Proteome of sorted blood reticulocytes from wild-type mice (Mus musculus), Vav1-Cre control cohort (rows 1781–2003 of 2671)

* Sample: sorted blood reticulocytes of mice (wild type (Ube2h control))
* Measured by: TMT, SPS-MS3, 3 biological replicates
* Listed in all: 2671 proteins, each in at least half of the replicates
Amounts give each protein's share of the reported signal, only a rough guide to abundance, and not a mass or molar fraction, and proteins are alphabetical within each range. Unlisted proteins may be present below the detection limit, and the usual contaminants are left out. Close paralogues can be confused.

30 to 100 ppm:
* 2700097O09Rik (RIKEN cDNA 2700097O09 gene)
* Abcc1 (Multidrug resistance-associated protein 1)
* Acads (Short-chain specific acyl-CoA dehydrogenase, mitochondrial)
* Actr10 (Actin-related protein 10)
* Adam17 (Disintegrin and metalloproteinase domain-containing protein 17)
* Adar (Double-stranded RNA-specific adenosine deaminase)
* Aftph (Aftiphilin)
* Ampd2 (AMP deaminase 2)
* Ankrd28 (Serine/threonine-protein phosphatase 6 regulatory ankyrin repeat subunit A)
* Ankzf1 (tRNA endonuclease ANKZF1)
* Anp32a (Acidic leucine-rich nuclear phosphoprotein 32 family member A)
* Ap3s1 (AP-3 complex subunit sigma-1)
* Ap4b1 (AP-4 complex subunit beta-1)
* Apobec3 (DNA dC->dU-editing enzyme APOBEC-3)
* Arf4 (ADP-ribosylation factor 4)
* Arfgap2 (ADP-ribosylation factor GTPase-activating protein 2)
* Arl8a (ADP-ribosylation factor-like protein 8A)
* Arpc1b (Actin-related protein 2/3 complex subunit)
* Arpc4 (Actin-related protein 2/3 complex subunit 4)
* Arpc5l (Actin-related protein 2/3 complex subunit 5-like protein)
* Asph (Aspartyl/asparaginyl beta-hydroxylase)
* Aspscr1 (Tether containing UBX domain for GLUT4)
* Atp7b (Copper-transporting ATPase 2)
* Aup1 (Lipid droplet-regulating VLDL assembly factor AUP1)
* Bax (Apoptosis regulator BAX)
* Bicd2 (Protein bicaudal D homolog 2)
* Blzf1 (Golgin-45)
* Bola3 (BolA-like protein 3)
* C1qbp (Complement component 1 Q subcomponent-binding protein, mitochondrial)
* C2cd2l (Phospholipid transfer protein C2CD2L)
* Capg (Macrophage-capping protein)
* Capza2 (F-actin-capping protein subunit alpha-2)
* Casp6 (Caspase-6)
* Ccdc22 (Coiled-coil domain-containing protein 22)
* Ccdc51 (Mitochondrial potassium channel)
* Cetn2 (Centrin-2)
* Chchd6 (MICOS complex subunit Mic25)
* Chuk (Inhibitor of nuclear factor kappa-B kinase subunit alpha)
* Ciao3 (Cytosolic iron-sulfur assembly component 3)
* Cisd2 (CDGSH iron-sulfur domain-containing protein 2)
* Cldn13 (Claudin-13)
* Cnot4 (CCR4-NOT transcription complex subunit 4)
* Cnot7 (CCR4-NOT transcription complex subunit 7)
* Cog1 (Conserved oligomeric Golgi complex subunit 1)
* Commd9 (COMM domain-containing protein 9)
* Comtd1 (Catechol O-methyltransferase domain-containing protein 1)
* Cox15 (Heme A synthase COX15)
* Cryz (Quinone oxidoreductase)
* Ctsz (Cathepsin Z)
* Dctn4 (Dynactin subunit 4)
* Ddt (D-dopachrome decarboxylase)
* Ddx5 (DEAD box protein 5)
* Decr1 (2,4-dienoyl-CoA reductase [(3E)-enoyl-CoA-producing], mitochondrial)
* Denr (Density-regulated protein)
* Dlgap5 (Disks large-associated protein 5)
* Dnajb11 (DnaJ homolog subfamily B member 11)
* Dnajb2 (DnaJ homolog subfamily B member 2)
* Dock11 (Dedicator of cytokinesis protein 11)
* Dph5 (Diphthine methyl ester synthase)
* Dstn (Destrin)
* Dync1li1 (Cytoplasmic dynein 1 light intermediate chain 1)
* Enoph1 (Enolase-phosphatase E1)
* Erap1 (Endoplasmic reticulum aminopeptidase 1)
* Ergic3 (Endoplasmic reticulum-Golgi intermediate compartment protein 3)
* Fis1 (Mitochondrial fission 1 protein)
* Foxo3 (Forkhead box protein O3)
* Frmd4a (FERM domain-containing protein 4A)
* Gemin2 (Gem-associated protein 2)
* Get3 (ATPase GET3)
* Gga1 (ADP-ribosylation factor-binding protein GGA1)
* Gpr155 (Lysosomal cholesterol signaling protein)
* Gripap1 (GRIP1-associated protein 1)
* Gstm1 (Glutathione transferase)
* Gyg (Glycogenin)
* H1-4 (Histone H1.4)
* Heatr3 (HEAT repeat-containing protein 3)
* Helb (DNA helicase B)
* Hsd17b10 (17beta-hydroxysteroid dehydrogenase type 10/short chain L-3-hydroxyacyl-CoA dehydrogenase)
* Hspa1b (Heat shock 70 kDa protein 1B)
* Idh1 (Isocitrate dehydrogenase [NADP] cytoplasmic)
* Ifih1 (Interferon-induced helicase C domain-containing protein 1)
* Igbp1 (Immunoglobulin-binding protein 1)
* Inhca (Inhibitor of carbonic anhydrase)
* Kcmf1 (E3 ubiquitin-protein ligase KCMF1)
* Khsrp (Far upstream element-binding protein 2)
* Kif2c (Kinesin-like protein KIF2C)
* Kif5a (Kinesin heavy chain isoform 5A)
* Klhdc4 (Kelch domain-containing protein 4)
* Lactb (Serine beta-lactamase-like protein LACTB, mitochondrial)
* Lasp1 (LIM and SH3 domain protein 1)
* Lcp1 (Plastin-2)
* Lnpk (Endoplasmic reticulum junction formation protein lunapark)
* Lpin2 (Phosphatidate phosphatase)
* Lrba (Lipopolysaccharide-responsive and beige-like anchor protein)
* Lsm14a (Protein LSM14 homolog A)
* Luc7l2 (Putative RNA-binding protein Luc7-like 2)
* Maea (E3 ubiquitin-protein transferase MAEA)
* Magohb (Mago nashi protein)
* Maoa (Amine oxidase [flavin-containing] A)
* Map2k1 (Dual specificity mitogen-activated protein kinase kinase 1)
* Marchf5 (E3 ubiquitin-protein ligase MARCHF5)
* Mcm5 (DNA replication licensing factor MCM5)
* Mcmbp (Mini-chromosome maintenance complex-binding protein)
* Mecr (Enoyl-[acyl-carrier-protein] reductase, mitochondrial)
* Mff (Mitochondrial fission factor)
* Mia3 (Transport and Golgi organization protein 1 homolog)
* Mmut (Methylmalonyl-CoA mutase, mitochondrial)
* Mogs (Mannosyl-oligosaccharide glucosidase)
* Mrpl1 (Large ribosomal subunit protein uL1m)
* Msto1 (Protein misato homolog 1)
* Mtx1 (Metaxin-1)
* Mycbp (c-Myc-binding protein)
* Myo1d (Unconventional myosin-Id)
* Naa35 (N-alpha-acetyltransferase 35, NatC auxiliary subunit)
* Naga (Alpha-N-acetylgalactosaminidase)
* Ndufa8 (NADH dehydrogenase [ubiquinone] 1 alpha subcomplex subunit 8)
* Ndufv2 (NADH dehydrogenase [ubiquinone] flavoprotein 2, mitochondrial)
* Necap1 (Adaptin ear-binding coat-associated protein 1)
* Nedd8 (Ubiquitin-like protein NEDD8)
* Nherf1 (Na(+)/H(+) exchange regulatory cofactor NHE-RF1)
* Nob1 (RNA-binding protein NOB1)
* Nqo2 (Ribosyldihydronicotinamide dehydrogenase [quinone])
* Nt5c3b (7-methylguanosine phosphate-specific 5'-nucleotidase)
* Nudt3 (Diphosphoinositol polyphosphate phosphohydrolase 1)
* Nup214 (Nuclear pore complex protein Nup214)
* Nutf2 (Nuclear transport factor 2)
* Oat (Ornithine aminotransferase, mitochondrial)
* Osgep (Probable tRNA N6-adenosine threonylcarbamoyltransferase)
* Pdxk (Pyridoxal kinase)
* Pex5 (Peroxisomal targeting signal 1 receptor)
* Phactr4 (Phosphatase and actin regulator 4)
* Phaf1 (Phagosome assembly factor 1)
* Pkhd1l1 (Fibrocystin-L)
* Podxl (Podocalyxin)
* Ppp1ca (Serine/threonine-protein phosphatase PP1-alpha catalytic subunit)
* Prkcsh (Glucosidase 2 subunit beta)
* Psmb8 (Proteasome subunit beta type-8)
* Psmd10 (26S proteasome non-ATPase regulatory subunit 10)
* Ptgr1 (Prostaglandin reductase 1)
* Ptgr2 (Prostaglandin reductase 2)
* Pycr3 (Pyrroline-5-carboxylate reductase 3)
* Q8C3W1 (Uncharacterized protein C1orf198 homolog)
* Rab3a (Ras-related protein Rab-3A)
* Rabep2 (Rab GTPase-binding effector protein 2)
* Rabgap1 (Rab GTPase-activating protein 1)
* Rabgap1l (Rab GTPase-activating protein 1-like)
* Rbsn (Rabenosyn-5)
* Rcc2 (Protein RCC2)
* Rdh11 (Retinol dehydrogenase 11)
* Relch (RAB11-binding protein RELCH)
* Rexo2 (Oligoribonuclease, mitochondrial)
* Rhog (Rho-related GTP-binding protein RhoG)
* Ripk3 (Receptor-interacting serine/threonine-protein kinase 3)
* Rmc1 (Regulator of MON1-CCZ1 complex)
* Rnf20 (E3 ubiquitin-protein ligase BRE1A)
* Rnf31 (E3 ubiquitin-protein ligase RNF31)
* Rpa1 (Replication protein A subunit)
* Rps29 (Small ribosomal subunit protein uS14)
* Rrm2 (Ribonucleoside-diphosphate reductase subunit M2)
* S100a13 (Protein S100-A13)
* Sar1b (Small COPII coat GTPase SAR1B)
* Scrn3 (Secernin-3)
* Sec24b (Sec24-related gene family, member B (S. cerevisiae))
* Sepsecs (O-phosphoseryl-tRNA(Sec) selenium transferase)
* Septin1 (Septin-1)
* Septin9 (Septin-9)
* Sgta (Small glutamine-rich tetratricopeptide repeat-containing protein alpha)
* Sh3bp5l (SH3 domain-binding protein 5-like)
* Shq1 (Protein SHQ1 homolog)
* Slc11a2 (Natural resistance-associated macrophage protein 2)
* Slc25a13 (Electrogenic aspartate/glutamate antiporter SLC25A13, mitochondrial)
* Slc40a1 (Ferroportin)
* Slc6a9 (Sodium- and chloride-dependent glycine transporter 1)
* Slc7a1 (High affinity cationic amino acid transporter 1)
* Snrnp70 (U1 small nuclear ribonucleoprotein 70 kDa)
* Snx15 (Sorting nexin-15)
* Snx22 (Sorting nexin 22)
* Specc1 (Cytospin-B)
* Stub1 (E3 ubiquitin-protein ligase CHIP)
* Stx5 (Syntaxin-5)
* Surf4 (Surfeit locus protein 4)
* Svil (Supervillin)
* Synrg (Synergin gamma)
* Tab1 (TGF-beta-activated kinase 1 and MAP3K7-binding protein 1)
* Tatdn1 (Deoxyribonuclease TATDN1)
* Tbc1d10b (TBC1 domain family member 10B)
* Tbc1d17 (TBC1 domain family member 17)
* Tbcc (Tubulin-folding cofactor C)
* Tfam (Transcription factor A, mitochondrial)
* Timm21 (Mitochondrial import inner membrane translocase subunit Tim21)
* Tmx1 (Thioredoxin-related transmembrane protein 1)
* Tmx3 (Protein disulfide-isomerase TMX3)
* Tns1 (Tensin-1)
* Tomm22 (Mitochondrial import receptor subunit TOM22 homolog)
* Tpd52l2 (Tumor protein D54)
* Tppp3 (Tubulin polymerization-promoting protein family member 3)
* Trappc11 (Trafficking protein particle complex subunit 11)
* Trappc13 (Trafficking protein particle complex subunit 13)
* Trim21 (E3 ubiquitin-protein ligase TRIM21)
* Tsfm (Elongation factor Ts, mitochondrial)
* Ttc7a (Tetratricopeptide repeat protein 7A)
* Uap1 (UDP-N-acetylhexosamine pyrophosphorylase)
* Ubl5 (Ubiquitin-like protein 5)
* Ubxn2b (UBX domain-containing protein 2B)
* Uggt1 (UDP-glucose:glycoprotein glucosyltransferase 1)
* Uqcrfs1 (Cytochrome b-c1 complex subunit Rieske, mitochondrial)
* Usp8 (Ubiquitin carboxyl-terminal hydrolase 8)
* Vapb (Vesicle-associated membrane protein-associated protein B)
* Vipas39 (Spermatogenesis-defective protein 39 homolog)
* Vps16 (Vacuolar protein sorting-associated protein 16 homolog)
* Vps28 (Vacuolar protein sorting-associated protein 28 homolog)
* Vps39 (Vam6/Vps39-like protein)
* Vps41 (Vacuolar protein sorting-associated protein 41 homolog)
* Vps8 (Vacuolar protein sorting-associated protein 8 homolog)
* Vti1b (Vesicle transport through interaction with t-SNAREs 1B homolog)
* Wdr45 (WD repeat domain phosphoinositide-interacting protein 4)
* Wdr62 (WD repeat-containing protein 62)
* Wdr77 (Methylosome protein WDR77)
* Wdsub1 (WD repeat, SAM and U-box domain-containing protein 1)
* Wwp2 (NEDD4-like E3 ubiquitin-protein ligase WWP2)
* Zfyve19 (Abscission/NoCut checkpoint regulator)
* Znf330 (Zinc finger protein 330)
* Zng1 (Zinc-regulated GTPase metalloprotein activator 1)